tagG – Teichoic acid translocation permease protein TagG, Bacillus subtilis

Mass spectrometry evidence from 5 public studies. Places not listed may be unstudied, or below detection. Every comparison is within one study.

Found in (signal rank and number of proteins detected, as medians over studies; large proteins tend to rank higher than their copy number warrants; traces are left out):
- cultured cells: rank 1100 of 1800 (4 studies, 540 to 1200)

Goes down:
- Bacillus subtilis PY79 wild-type cells; 3% ethanol (60 min) vs untreated: 2.4x (n=3)
- Bacillus subtilis PY79 cells with clean deletion of rsbRA-rsbS and all other stressosome components; 3% ethanol (60 min) vs untreated, in stressosome deletion strain: 2.9x (n=3)
- Bacillus subtilis PY79 cells with stop codons in rsbRA and rsbS and deletion of other stressosome components; 3% ethanol (60 min) vs untreated, in rsbRA/rsbS stop-codon strain: 2.2x (n=3)
- Bacillus subtilis PY79 cells with clean deletion of rsbRA-rsbS and all other stressosome components vs Bacillus subtilis PY79 wild-type cells; stressosome component deletion vs wild type, untreated: 1.8x (n=3)
- pellicle biofilm of Bacillus subtilis NCIB 3610; 20 h vs 8 h of biofilm growth: 2.6x (n=3)
- pellicle biofilm of Bacillus subtilis NCIB 3610; 32 h vs 8 h of biofilm growth: 2.3x (n=3)